Staphylococcus aureus tagA (N-acetylglucosaminyldiphosphoundecaprenol N-acetyl-beta-D-mannosaminyltransferase)

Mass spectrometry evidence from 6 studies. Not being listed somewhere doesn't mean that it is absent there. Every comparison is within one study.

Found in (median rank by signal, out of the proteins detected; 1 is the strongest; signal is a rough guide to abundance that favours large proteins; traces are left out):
cultured cells | #840 of 1500 (5 studies, 530 to 1000)

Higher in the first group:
growth on bovine serum vs growth on BHI — Staphylococcus aureus JE2 (MRSA) cultures grown on agar — 2.2-fold (n=5)
growth in milk vs growth on BHI — Staphylococcus aureus JE2 (MRSA) cultures grown on agar — 1.5-fold (n=5)

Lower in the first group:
crizotinib (0.5x MIC, 1 h) vs untreated — S. aureus Newman cultured in TSB — 1.6-fold (n=3)
crizotinib (0.5x MIC, 2 h) vs untreated — S. aureus Newman cultured in TSB — 3-fold (n=3)
6 µM L15 (5 h) vs DMSO — Staphylococcus aureus USA300 Lac (JE2) cells — 3.1-fold (n=4)